## BCAP31 (B-cell receptor-associated protein), Sus scrofa [F1S2A8]

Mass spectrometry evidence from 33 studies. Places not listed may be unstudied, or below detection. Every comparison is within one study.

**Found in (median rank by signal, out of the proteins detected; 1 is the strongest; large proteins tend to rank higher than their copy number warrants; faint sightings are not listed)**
• endometrium; #170 of 5100 (1 study)
• granulosa cells; #210 of 3700 (2 studies, 70 to 350)
• bladder urothelium; #80 of 490 (1 study)
• anterior pituitary cells; #310 of 6400 (1 study)
• glomerulus; #150 of 1400 (1 study)
• cecum; #330 of 3500 (1 study)
• lung; #290 of 2800 (2 studies, 260 to 330)
• duodenum; #340 of 3500 (1 study)
• jejunum; #380 of 3500 (1 study)
• pancreatic ductal organoids; #590 of 8300 (1 study)
• ileum; #380 of 3300 (1 study)
• lung lower lobe; #380 of 3200 (1 study)
• left atrium; #500 of 5200 (1 study)
• distal colon; #410 of 3200 (1 study)
• right atrium; #540 of 5200 (1 study)
• kidney; #440 of 3300 (1 study)
• pancreas; #620 of 6500 (2 studies, 500 to 740)
• longissimus dorsi muscle; #610 of 5100 (1 study)
• liver; #570 of 3700 (2 studies, 480 to 650)
• heart left ventricle; #470 of 2400 (2 studies, 440 to 500)
• skeletal muscle; #270 of 780 (1 study)
• right ventricle; #690 of 5000 (1 study)
• lung; #670 of 4200 (2 studies, 610 to 730)
• fermented sausage (Sus scrofa with Lactococcus lactis); #470 of 1900 (1 study)
• IPEC-J2 cells (Sus scrofa with Salmonella enterica); #490 of 2100 (1 study)
• left ventricle; #760 of 5000 (1 study)
• airway leukocytes; #550 of 2400 (1 study)
• lung upper lobe; #640 of 2900 (1 study)
• IPEC-J2 cells; #540 of 2000 (1 study)
• caudate nucleus; #880 of 5100 (1 study)
• stomach fundus; #710 of 2400 (1 study)
• stomach pylorus; #800 of 3000 (1 study)
• jejunum; #530 of 1300 (1 study)
• cerebral cortex; #1100 of 4600 (1 study)
• breast; #780 of 2200 (1 study)
• skeletal muscle; #730 of 1900 (2 studies, 300 to 1200)
• artery; #840 of 2100 (1 study)
• jejunum (Sus scrofa domesticus with Porcine epidemic diarrhea virus); #650 of 1300 (1 study)
• proximal colon; #1100 of 3500 (1 study)
• peripheral blood mononuclear cells; #1200 of 2800 (1 study)
• heart; #1100 of 2400 (1 study)

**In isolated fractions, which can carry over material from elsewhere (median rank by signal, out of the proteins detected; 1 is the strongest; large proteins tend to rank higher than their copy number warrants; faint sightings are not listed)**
• gastric parietal cells, stimulation-associated vesicles; #160 of 2400 (1 study)
• gastric parietal cells, tubulovesicles; #240 of 2400 (1 study)
• artery, decellularized extracellular matrix; #290 of 2400 (1 study)
• liver, microsomes; #360 of 1800 (1 study)

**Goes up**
• longissimus dorsi muscle of small-body Lijiang pigs | 6 months vs 0 months old, small-body Lijiang pigs | 1.5x (n=3)

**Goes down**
• jejunum of 7-day-old piglets | PEDV infection vs uninfected control | 1.5x (n=7)